== TFAP4 (Transcription factor AP-4) in Homo sapiens ==

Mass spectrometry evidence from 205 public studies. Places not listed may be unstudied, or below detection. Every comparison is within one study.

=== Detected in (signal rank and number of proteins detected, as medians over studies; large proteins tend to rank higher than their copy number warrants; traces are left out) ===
  JSQ-3 cells; #190 of 3300 (1 study)
  OVCAR-3 cells; #480 of 7300 (1 study)
  SQ20B cells; #330 of 3200 (1 study)
  OV231 cells; #610 of 7200 (1 study)
  PEO1 cells; #700 of 6300 (1 study)
  OV81.2 cells; #1100 of 7200 (1 study)
  SCC61 cells; #1100 of 3300 (1 study)
  OVCAR-8 cells; #2200 of 6600 (1 study)
  MD55A3 cells; #2600 of 7700 (1 study)
  B-ALL cells; #1300 of 1800 (1 study)
  KYSE-270 cells; #2700 of 8300 (1 study)
  K029A cells; #2400 of 6300 (1 study)
  ERα-CALUX cells; #2400 of 4700 (1 study)
  cancer cell lines; #3100 of 7300 (1 study)
  D283 Med cells; #3600 of 9600 (1 study)
  HL-60 cells; #2800 of 5600 (2 studies, 1500 to 4100)
  T-ALL cells; #3200 of 7500 (1 study)
  prostate cancer cells; #2900 of 5800 (2 studies, 840 to 5000)
  K562 cells; #3100 of 5800 (6 studies, 2000 to 3800)
  THP-1 macrophages; #3100 of 5500 (1 study)
  BeWo b30 cells; #2600 of 4000 (1 study)
  MOLT-4 cells; #3200 of 5600 (2 studies, 2600 to 3700)
  A375 cells; #3700 of 7400 (4 studies, 1100 to 5100)
  HaCaT cells; #3700 of 7500 (2 studies, 3600 to 3800)
  Kasumi-1 cells; #2900 of 4500 (1 study)
  HepG2 cells; #3600 of 7200 (4 studies, 2000 to 5300)
  CD4+ T cells; #3800 of 7700 (2 studies, 2500 to 5100)
  U2OS cells; #3800 of 7700 (2 studies, 3400 to 4200)
  SW620 cells; #3800 of 7300 (2 studies, 3000 to 4500)
  TEX cells; #3600 of 6800 (1 study)
  MM.1S cells; #3900 of 7600 (2 studies, 3500 to 4200)
  LS180 cells; #4700 of 11000 (1 study)
  22Rv1 cells; #3400 of 5400 (2 studies, 2000 to 4800)
  PLB-985 cells; #3600 of 5900 (1 study)
  Flp-In 293 cells; #4100 of 7700 (1 study)
  embryonic stem cells; #4200 of 8100 (4 studies, 3700 to 6200)
  SW480 cells; #4300 of 8200 (2 studies, 3000 to 5500)
  SEM cells; #4300 of 8100 (1 study)
  U1 cells (Homo sapiens with Human immunodeficiency virus 1); #3800 of 6400 (1 study)
  HEK293T cells; #4100 of 7300 (7 studies, 2100 to 5500)
  SUM159PT cells; #3800 of 6400 (2 studies, 3300 to 4300)
  1321N1 cells; #5000 of 11000 (1 study)
  HCT116 cells; #4400 of 8300 (5 studies, 3800 to 5700)
  SU.86.86 cells; #4300 of 7900 (1 study)
  NALM-6 cells; #4300 of 8100 (1 study)
  MCF-7 cells; #4400 of 8300 (5 studies, 4000 to 5700)
  THP-1 cells; #3800 of 6300 (4 studies, 3500 to 4100)
  skin tumor; #3900 of 6500 (1 study)
  HAP1 cells; #4200 of 7400 (6 studies, 3600 to 5500)
  U937 cells; #3800 of 5800 (5 studies, 2500 to 4700)
  SNU-C5 cells; #4400 of 8000 (1 study)
  A431 cells; #4400 of 8000 (2 studies, 4000 to 4800)
  colon cancer cells; #3900 of 6100 (1 study)
  giant cell tumor of bone cells; #4200 of 7000 (1 study)
  QBI-293 cells; #4200 of 7000 (1 study)
  RS4;11 cells; #3800 of 5800 (1 study)
  HT-1080 cells; #4700 of 8900 (1 study)
  T-REx-293 cells; #4800 of 8900 (1 study)
  SH-SY5Y cells; #4900 of 9400 (5 studies, 4400 to 6400)
  SNU-C5 cells (Homo sapiens with Escherichia coli); #4800 of 9100 (1 study)
  ML-2 cells; #3900 of 5800 (1 study)
  HEK293 cells; #4300 of 7200 (16 studies, middle half 3800 to 4900)
  A2780 cells; #4500 of 7600 (2 studies, 4400 to 4600)
  osteosarcoma cells; #4400 of 7100 (1 study)
  OCI-AML5 cells; #4000 of 5900 (1 study)
  hESC-derived organoids; #4400 of 7200 (1 study)
  LS1034 cells; #4700 of 7900 (1 study)
  SK-N-BE(2) cells; #4300 of 6600 (2 studies, 3700 to 4900)
  KM12C cells; #4400 of 6800 (1 study)
  MV4-11 cells; #4900 of 8400 (2 studies, 3700 to 6000)
  SK-MEL-28 cells; #5600 of 11000 (1 study)
  SK-MEL-147 cells; #4800 of 8000 (1 study)
  CD34+ hematopoietic stem/progenitor cells; #4500 of 7000 (1 study)
  HT-29 cells; #4900 of 8000 (2 studies, 3800 to 6000)
  RKO cells; #4700 of 7300 (3 studies, 4000 to 4800)
  iPSC-derived midbrain progenitor cells; #4500 of 6700 (1 study)
  PANC-1 cells; #4900 of 7800 (1 study)
  PSN1 cells; #5200 of 8900 (1 study)
  embryoid bodies; #4700 of 7200 (1 study)
  U-87 MG cells; #4800 of 7400 (1 study)
  Jurkat cells; #4900 of 7600 (6 studies, 2700 to 6200)
  cultured breast cell line; #4700 of 6900 (1 study)
  gastric cancer cell lines; #4900 of 7500 (1 study)
  KM12 cells; #4600 of 6700 (1 study)
  JJN-3 cells; #5200 of 8400 (1 study)
  induced pluripotent stem cells; #5000 of 7900 (6 studies, 3800 to 5400)
  LPS141 cells; #5200 of 8200 (1 study)
  HEK293 Flp-In cells; #5300 of 8400 (1 study)
  cultured cancer cells; #5300 of 8300 (1 study)
  OCI-Ly1 cells; #5200 of 7900 (1 study)
  RC-K8 cells; #5200 of 7800 (1 study)
  EBC-1 cells; #4900 of 7100 (1 study)
  mesenchymal stem cells; #5100 of 7500 (1 study)
  leukemic stem/progenitor cells; #5200 of 7800 (1 study)
  OPM-2 cells; #5300 of 8100 (1 study)
  Merkel cell carcinoma xenograft tumor (Homo sapiens with Mus musculus); #6100 of 11000 (1 study)
  urothelial cells (Homo sapiens with BK polyomavirus); #5300 of 7500 (1 study)
  MDA-MB-231 cells; #5900 of 9300 (3 studies, 4200 to 6200)
  SK-MEL-2 cells; #5500 of 8000 (1 study)
  LP-1 cells; #5600 of 8100 (1 study)
  MDA-MB-468 cells; #6500 of 11000 (1 study)
  foreskin fibroblasts; #5900 of 9000 (1 study)
  NCI-H929 cells; #5900 of 8500 (1 study)
  SW1463 cells; #6000 of 8600 (1 study)
  Huh7 cells; #6800 of 11000 (1 study)
  iPSC-derived cardiomyocytes; #7000 of 11000 (1 study)

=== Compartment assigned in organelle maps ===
  nucleus; NCI-H1568 cells, NCI-H2009 cells, HEK293 cells
  nucleus, including speckles; HCC827 cells

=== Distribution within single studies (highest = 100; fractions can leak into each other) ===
  esophagus cancer cell lines 100, bone cancer cell lines 89, haematopoietic and lymphoid cancer cell lines 84, endometrium cancer cell lines 73, down to thyroid cancer cells 31
  LCC2 cells 100, HCC1569 cells 75, HCC1187 cells 74, HCC70 cells 62, down to BT-549 cells 41
  SUM149PT cells 100, CAL-51 cells 69, HCC38 cells 62, MDA-MB-157 cells 62, down to HCC1419 cells 36
  HCC1599 cells 100, HCC2157 cells 65, MDA-MB-453 cells 64, MDA-MB-468 cells 60, down to BT-549 cells 43
  MHH-CALL-2 cells 100, COG-LL-402h cells 97, COG-LL-355h cells 90, RCH-ACV cells 87, down to RPMI-8402 cells 14
  KYSE-270 cells 100, SU.86.86 cells 35, COR-L24 cells 6, TT cells 5
  fractions of neural stem cells: nucleus 100, whole 22, cytosol 6

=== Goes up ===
  EBV infection (2 days) vs uninfected, in primary B cells isolated from human peripheral blood and cultured: 2.3x (n=3)
  EBV infection (4 days) vs uninfected, in primary B cells isolated from human peripheral blood and cultured: 1.5x (n=3)
  Torin plus CK2 inhibitor vs Torin alone, in cultured human cells (FamB set): 1.3x (n=4)
  indisulam (24 h) vs DMSO, in human HCT116 cells: 1.9x (n=6)
  MLN4924 vs DMSO in complete medium, in human HEK293T cells: 1.8x (n=4)
  MLN4924 vs DMSO in cysteine-free medium, in human HEK293T cells: 2x (n=4)
  Torin2 (24 h) vs DMSO, in human HMC3 microglial cells: 1.5x (n=3)
  iPSC 201B7 vs parental dermal fibroblasts, in human induced pluripotent stem cells 201B7 vs human dermal fibroblasts HDF1388 in culture: 18x (n=3)
  chronic BRAF-inhibitor resistant vs parental, both DMSO-treated, in human K029A melanoma cells: 1.4x (n=3)
  pitavastatin plus GGPP vs pitavastatin alone, in BRAF-inhibitor resistant cells, in human K029A melanoma cells: 2x (n=3)
  MALAT1 knockdown vs negative control, in human LM3 hepatocellular carcinoma cells: 6.7x (n=3)
  large cell neuroendocrine carcinoma vs adenocarcinoma, in early-stage non-small cell lung cancer tumours: 1.6x (n=10)

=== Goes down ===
  6 Gy irradiation (48 h) vs untreated, in PBRM1 knockout cells, in human 1BR3-hTERT immortalized fibroblasts: 1.6x (n=2)
  PeS-9 (4 µM, 48 h) vs DMSO vehicle, in human 22Rv1 prostate cancer cells: 2.5x (n=3)
  riboflavin-deficient vs 1 µM riboflavin medium, 144 h, in human A375 melanoma cells: 2.7x (n=5)
  CR-1-31-B (10 nM, 36 h) vs DMSO, in human A375 melanoma cells: 2.8x (n=4)
  gefitinib (24 h) vs untreated, both with control siRNA, in human A431 epidermoid carcinoma cells: 1.5x (n=3)
  gefitinib (48 h) vs untreated, both with control siRNA, in human A431 epidermoid carcinoma cells: 2.1x (n=3)
  gefitinib (48 h) vs untreated, both with BCL6 siRNA, in human A431 epidermoid carcinoma cells: 1.4x (n=3)
  A. baumannii outer membrane vesicles (100 μg/ml, 3 h) vs PBS, in human A549 lung epithelial cells: 1.8x (n=5)
  24 h after induction vs uninduced, both DMSO vehicle, in chromatin fraction of human BLaER1 cells: 2.2x (n=3)
  cortical organoids (IDMA medium) vs undifferentiated iPSCs, in 10-week cortical organoids differentiated from human induced pluripotent stem cells vs human induced pluripotent stem cells (UCLiOO017-A-1 line): quantified only in iPSC (n=3)
  covalent PIN1 inhibitor CL41 vs DMSO, in cultured human cells: 2.2x (n=2)
  covalent PIN1 inhibitor CL71 vs DMSO, in cultured human cells: 2.1x (n=2)
  Torin plus ATR inhibitor vs Torin alone, in cultured human cells (FamB set): 1.4x (n=4)
  embryoid body differentiation vs undifferentiated stem cells, in embryoid bodies differentiated from human HS980 embryonic stem cells vs human HS980 embryonic stem cells: 1.4x (n=3)
  late basophilic stage vs proerythroblast/early basophilic stage, in FACS-sorted erythroid cells from in vitro differentiation of human CD34+ hematopoietic stem and progenitor cells: 2x (n=4)
  gefitinib-resistant HCC827/GR vs parental HCC827, in human HCC827 lung adenocarcinoma cells: quantified only in HCC827 parental (n=3)
  doxycycline induction of GFP-TDP-43 wild type vs uninduced, in human HEK-293 cells with a doxycycline-inducible GFP-TDP-43 wild type transgene: 1.7x (n=4)
  BI03058451 (1 µM, 24 h) vs DMSO, in human HEK293 cells: 1.8x (n=3)
  cycloheximide (100 µg/ml, 24 h) vs DMSO, in human HEK293 cells: 1.6x (n=3)
  CC-885 (1 µM, 24 h) vs DMSO, in human HEK293 cells: 1.5x (n=3)
  COX6B1 knockout vs wild type, in human HEK293 cells: 1.5x (n=3)
  ATP5F1B knockout vs wild type, in human HEK293 cells: 2x (n=3)
  chronic heat stress 39 °C for 1 day vs 37 °C, Hsp90α knockout, in human HEK293T cells: 1.6x (n=3)
  chronic heat stress 39 °C for 4 days vs 37 °C, Hsp90α knockout, in human HEK293T cells: 1.9x (n=3)
  chronic heat stress 39 °C for 1 day vs 37 °C, Hsp90β knockout, in human HEK293T cells: 1.9x (n=3)
  chronic heat stress 39 °C for 4 days vs 37 °C, Hsp90β knockout, in human HEK293T cells: 1.8x (n=3)
  DMAC1 knockout vs wild type, in human HEK293T cells: 1.7x (n=3)
  narciclasine (24 h) vs DMSO, in human HMC3 microglial cells: 2.7x (n=3)
  PHD2 and GSTP1 double knockout vs control, in human HT29 colorectal cancer cells: 1.8x (n=3)
  replicative senescent vs proliferative, in NP-40-soluble fraction of human IMR90 lung fibroblasts: 1.7x (n=4)
  replicative senescent vs proliferative, both ATP-supplemented, in NP-40-soluble fraction of human IMR90 lung fibroblasts: 2.3x (n=4)
  DMAG-17 (3 days) vs untreated, in proliferative early-passage human IMR90 lung fibroblasts: 2.1x (n=3)
  replicative senescence vs proliferative, in human IMR90 lung fibroblasts: 1.7x (n=4)
  Ngn2-induced neurons (18 days) vs hiPSCs, in human hiPSC-derived Ngn2-induced neurons vs human hiPSCs: 4.7x (n=2)
  day 1 vs day 0 of neuronal differentiation, in H9 human embryonic stem cells differentiating into induced neurons by NGN2 induction: 1.3x (n=2)
  day 2 vs day 0 of neuronal differentiation, in H9 human embryonic stem cells differentiating into induced neurons by NGN2 induction: 1.8x (n=2)
  day 4 vs day 0 of neuronal differentiation, in H9 human embryonic stem cells differentiating into induced neurons by NGN2 induction: 1.7x (n=2)
  day 6 vs day 0 of neuronal differentiation, in H9 human embryonic stem cells differentiating into induced neurons by NGN2 induction: 1.5x (n=2); this study has 3 more such comparisons
  day 7 of neuronal induction vs undifferentiated iPSCs, in human iPSC-derived cells carrying doxycycline-inducible NGN2, cultured feeder-free: quantified only in iPSC (n=3)
  day 14 of neuronal induction vs undifferentiated iPSCs, in human iPSC-derived cells carrying doxycycline-inducible NGN2, cultured feeder-free: quantified only in iPSC (n=3)
  day 17 of differentiation vs day 0, in human induced pluripotent stem cells differentiated into keratinocytes in culture: 4.1x (n=5)
  day 3 of neuronal differentiation vs undifferentiated iPSCs, in human KOLF2.1J iPSCs differentiated into neurons in culture: 2.2x (n=5)
  day 10 of neuronal differentiation vs undifferentiated iPSCs, in human KOLF2.1J iPSCs differentiated into neurons in culture: quantified only in day 0 (n=5)
  day 14 of neuronal differentiation vs undifferentiated iPSCs, in human KOLF2.1J iPSCs differentiated into neurons in culture: quantified only in day 0 (n=5)
  day 21 of neuronal differentiation vs undifferentiated iPSCs, in human KOLF2.1J iPSCs differentiated into neurons in culture: quantified only in day 0 (n=5)
  day 7 of differentiation vs day 0 iPSCs, in human Ff-I01 iPSCs differentiated into hepatocyte-like cells in 2D culture: 5.2x (n=3)
  day 9 of differentiation vs day 0 iPSCs, in human Ff-I01 iPSCs differentiated into hepatocyte-like cells in 2D culture: 9.3x (n=3)
  day 11 of differentiation vs day 0 iPSCs, in human Ff-I01 iPSCs differentiated into hepatocyte-like cells in 2D culture: 9.2x (n=3)
  day 13 of differentiation vs day 0 iPSCs, in human Ff-I01 iPSCs differentiated into hepatocyte-like cells in 2D culture: 13x (n=3)
  day 21 of differentiation vs day 0 iPSCs, in human Ff-I01 iPSCs differentiated into hepatocyte-like cells in 2D culture: 16x (n=3)
  pitavastatin (24 h) vs DMSO, in BRAF-inhibitor resistant cells, in human K029A melanoma cells: 2.3x (n=3)
  pitavastatin (24 h) vs DMSO, in LacZ-expressing cells, in chronically BRAF-inhibitor adapted human K029A melanoma cells: 2.2x (n=3)
  CDS2 knockout vs control sgRNA, in human K562 leukemia cells: 2.2x (n=4)
  10-fold excess cysteine vs complete medium (24 h), in human K562 cells: 1.9x (n=4)
  10 nM R1881 vs ethanol vehicle, in human LNCaP cells grown in charcoal-stripped serum medium: 5.4x (n=3)
  compound T (48 h) vs DMSO, in human LNCaP cells: 4.5x (n=3)
  day 15 of differentiation vs day 0, wild type, in human LUHMES cells differentiated towards neurons in culture: quantified only in WT day 0 (n=3)
  TGF-β1 (10 days) vs untreated, in human MCF10A cells: 1.4x (n=2)
  tamoxifen-resistant (TAMR) vs parental, both serum-starved and unstimulated, in human MCF7 breast cancer cells: 4.2x (n=3)
  long-term estrogen-deprived (LTED) cells in their own estrogen-free medium vs parental cells in normal medium, in human MCF7 breast cancer cells: 1.7x (n=3)
  CD44 siRNA knockdown vs control, in human MDA-MB-231 breast cancer cells: 1.5x (n=3)
  palbociclib (7 days) vs DMSO, in serum-containing medium, in human MDA-MB-231 breast cancer cells: 3.3x (n=2)
  palbociclib (7 days) vs DMSO, serum-free medium for the last 24 h, in human MDA-MB-231 breast cancer cells: 2.1x (n=3)
  palbociclib (24 h) vs DMSO, in human MM.1S multiple myeloma cells: 1.5x (n=2)
  YKL-06-102 (24 h) vs DMSO, in human MM.1S multiple myeloma cells: 1.7x (n=2)
  dexamethasone plus spironolactone 10 µM vs solvent control, in human MM1.S multiple myeloma cells: 2.9x (n=4)
  dexamethasone plus spironolactone 10 µM vs dexamethasone alone, in human MM1.S multiple myeloma cells: 2.7x (n=4)
  E14 (1 µM, 18 h) vs DMSO, in human MM.1S multiple myeloma cells: 2.8x (n=4)
  crenolanib plus HPI-1 combination vs DMSO control, in human MOLM-14 acute myeloid leukemia cells: 1.4x (n=3)
  doxycycline-induced CDS2 knockout vs DMSO vehicle, in human OMM2.5 uveal melanoma cells expressing Cas9 with a doxycycline-inducible CDS2 sgRNA: 1.6x (n=3)
  RMC-7977 (168 h) vs DMSO, in human PANC-1 pancreatic cancer cells: 2.6x (n=3)
  5 uM brequinar (7 days) vs DMSO, in human PaTu-8902 pancreatic cancer cells: 1.6x (n=3)
  5 uM brequinar (24 h) vs DMSO, in human PaTu-8988T pancreatic cancer cells: 1.7x (n=3)
  day 3 vs day 0 of neuronal induction, 2D culture, in human ReNcell neural stem cells differentiated into neurons: 9.8x (n=2)
  day 8 vs day 0 of neuronal induction, 2D culture, in human ReNcell neural stem cells differentiated into neurons: 4.1x (n=2)
  day 18 vs day 0 of neuronal induction, 2D culture, in human ReNcell neural stem cells differentiated into neurons: 5x (n=2)
  day 3 vs day 0 of neuronal induction, 3D culture, in human ReNcell neural stem cells differentiated into neurons: 4.4x (n=2); this study has 2 more such comparisons
  CTCF degradation by IAA (24 h) vs untreated, in human SEM B-cell acute lymphoblastic leukemia cells carrying an auxin-inducible degron on CTCF: 1.4x (n=3)
  CTCF degradation by IAA (48 h) vs untreated, in human SEM B-cell acute lymphoblastic leukemia cells carrying an auxin-inducible degron on CTCF: 1.8x (n=3)
  FT671 vs DMSO, undifferentiated, in human SH-SY5Y neuroblastoma cells: 4.4x (n=3)
  differentiation for 10 days vs undifferentiated, wild type, in human SH-SY5Y neuroblastoma cells: quantified only in WT undifferentiated (n=3)
  10-fold excess cysteine vs complete medium (24 h), in human SKBR3 cells: 1.7x (n=3)
  hypoxia vs normoxia, both at pH 7.4, in human SW1222 colorectal cancer cells: 1.7x (n=3)
  hypoxia vs normoxia, both at pH 6.4, in human SW1222 colorectal cancer cells: 3.2x (n=3)
  acidic pH 6.4 vs pH 7.4, both in hypoxia, in human SW1222 colorectal cancer cells: 2.4x (n=3)
  day 60 vs day 40, in intact dorsal forebrain-enriched telencephalic organoids grown from human H9 embryonic stem cells: 1.4x (n=3)
  40 nM bis-HTE-dd-cGAMP for 18 h vs untreated, in human THP-1 monocytic cells: 2.4x (n=4)
  2% DMSO vs N2B27 medium without DMSO, in human naive pluripotent stem cells differentiated in 2D culture toward trophectoderm: 1.6x
  prostratin vs untreated, in human U1 promonocytic cells latently infected with HIV-1: 2.1x (n=3)
  DON vs untreated, in human U1 promonocytic cells latently infected with HIV-1: 1.4x (n=3)
  DON plus prostratin vs untreated, in human U1 promonocytic cells latently infected with HIV-1: 1.8x (n=3)
  Nutlin-3a (24 h) vs DMSO, in RFX7 knock-out cells, in human U2OS osteosarcoma cells: 2.4x (n=10)
  prostratin vs untreated, in human U937 promonocytic cells: 1.6x (n=3)
  DON vs untreated, in human U937 promonocytic cells: 1.8x (n=3)
  DON plus prostratin vs untreated, in human U937 promonocytic cells: 2.1x (n=3)
  1 nM R1881 for 14 h vs DMSO, in human VCaP prostate cancer cells after 2 days in hormone-deprived medium: 2.1x (n=3)
  1 nM R1881 for 28 h vs DMSO, in human VCaP prostate cancer cells after 2 days in hormone-deprived medium: 2.7x (n=3)
  100 mM ethanol for 48 h vs untreated, in human VL-17A cells (HepG2 derivative overexpressing alcohol dehydrogenase and CYP2E1): 1.7x (n=5)

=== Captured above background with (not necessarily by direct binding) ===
  MAFG miniTurbo pull-down (DMSO) vs NLS-miniTurbo control, in streptavidin pull-downs of biotinylated proteins from human HEK293T cells expressing miniTurbo fusions: quantified only in MAFG DMSO (n=2)
  ZNF746 miniTurbo pull-down (DMSO) vs NLS-miniTurbo control, in streptavidin pull-downs of biotinylated proteins from human HEK293T cells expressing miniTurbo fusions: quantified only in ZNF746 DMSO (n=3)
  C/EBPα p42-BirA vs BirA alone, in neutravidin pull-downs of biotinylated proteins from human NB4 cells expressing BirA ligase: 11x (n=8)
  C/EBPα p30-BirA vs BirA alone, in neutravidin pull-downs of biotinylated proteins from human NB4 cells expressing BirA ligase: 13x (n=4)

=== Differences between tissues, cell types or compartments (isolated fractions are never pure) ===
  nucleus vs cytosol, resting cells, in Homo sapiens CD4+ T cells: 5.8x higher (n=3)
  nuclear fraction vs cytoplasmic fraction, in Homo sapiens HEK293F cells: quantified only in nucleus input (n=4)
  nucleus vs whole cell input, in human neural stem cells: 4x higher (n=4)
  nucleus vs cytosol, in human neural stem cells: 15x higher (n=4)

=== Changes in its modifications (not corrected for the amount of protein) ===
  K187 acetylation (Q01664): MS-275 (3 µM, 24 h) vs untreated, in human HAP1 cells: 1.8x lower (n=3)
  S124 phosphorylation (Q01664): MRTX1257 (24 h) vs DMSO, in human NCI-H358 lung cancer cells: 1.8x lower (n=4)
  S124 phosphorylation (Q01664): MRTX1257 (24 h) vs DMSO, in human MIA PaCa-2 pancreatic cancer cells: 1.6x lower (n=4)
  S124 phosphorylation (Q01664): USP7 inhibitor (4 h) vs untreated, in human retinal pigment epithelial cells: 1.5x lower (n=2)
  S124 phosphorylation (Q01664): okadaic acid vs untreated, in human retinal pigment epithelial cells: 1.6x lower (n=3)
  S124 phosphorylation (Q01664): DYRK1B-SFB overexpression (doxycycline, 36 h) vs DYRK1B control line, in human RPE1 epithelial cells: 2.7x lower (n=2)
  S124 phosphorylation (Q01664): DYRK1A(WT)-SFB overexpression vs parental, in human RPE-1 retinal pigment epithelial cells: 2.9x lower (n=4)
  S124 phosphorylation (Q01664): kinase-dead DYRK1A(K188R)-SFB vs wild-type DYRK1A-SFB overexpression, in human RPE-1 retinal pigment epithelial cells: 2.6x higher (n=4)
  S124 phosphorylation (Q01664): LB-100 (4 µM, 12 h) vs untreated, in human SW-480 colorectal adenocarcinoma cells: 2.3x lower (n=4)
  S139 phosphorylation (Q01664): hypoxia and glucose deprivation vs normoxia and glucose-replete, in human 5637 bladder cancer cells: 4.4x lower (n=3)
  S139 phosphorylation (Q01664): MRTX1257 (24 h) vs DMSO, in human NCI-H358 lung cancer cells: 1.5x lower (n=4)
  S139 phosphorylation (Q01664): 4 days vs 0 min of differentiation, in human pluripotent stem cells differentiating into cerebral organoids: 1.4x higher (n=4)
  S139 phosphorylation (Q01664): LB-100 (4 µM, 12 h) vs untreated, in human SW-480 colorectal adenocarcinoma cells: 2.4x lower (n=4)
  S55 phosphorylation (Q01664): 30 min anti-IgM stimulation vs unstimulated, both with DMSO solvent, in human BL-2 Burkitt lymphoma cells: 4.1x lower (n=2)